# PF3D7_0729500 (mRNA (N6-adenosine)-methyltransferase, putative), Plasmodium falciparum [Q8I6Z2]

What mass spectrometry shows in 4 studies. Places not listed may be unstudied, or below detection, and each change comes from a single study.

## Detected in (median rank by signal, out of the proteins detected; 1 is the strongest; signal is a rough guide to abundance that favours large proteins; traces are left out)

• gametocytes — #1400 of 4300 (1 study)
• asexual blood stage (Plasmodium falciparum with Homo sapiens) — #1900 of 5900 (1 study)
• cultured cells — #1700 of 3800 (2 studies, 1600 to 1700)
• cultured cells (Plasmodium falciparum with Homo sapiens) — #1700 of 2600 (1 study)